## ROHU_030517, Phosphoglycerate kinase, Labeo rohita [A0A498LZY5]

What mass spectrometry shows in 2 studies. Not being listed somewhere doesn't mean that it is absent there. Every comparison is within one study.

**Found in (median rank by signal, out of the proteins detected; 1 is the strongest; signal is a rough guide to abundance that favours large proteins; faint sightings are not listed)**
- intestine — rank 150 of 2000 (1 study)
- kidney — rank 200 of 820 (1 study)
- kidney (Labeo rohita with Edwardsiella tarda) — rank 340 of 660 (1 study)